Title: TCDM_06738 (Regulatory subunit of protein kinase a-like protein) in Trypanosoma cruzi

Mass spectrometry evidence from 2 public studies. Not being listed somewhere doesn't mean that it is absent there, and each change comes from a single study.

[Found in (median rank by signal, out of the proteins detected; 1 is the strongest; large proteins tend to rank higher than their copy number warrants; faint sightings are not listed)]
cultured cells (Trypanosoma cruzi with Rattus norvegicus): rank 1200 of 3100 (1 study)
cultured cells: rank 1500 of 3400 (2 studies, 1100 to 1900)

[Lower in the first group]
Trypanosoma cruzi Sylvio X10 cell culture-derived trypomastigotes from infected H9-C2 cardiomyocyte cultures vs Trypanosoma cruzi Sylvio X10 epimastigotes from axenic culture; cell-derived trypomastigotes vs epimastigotes: 2.1x (n=4)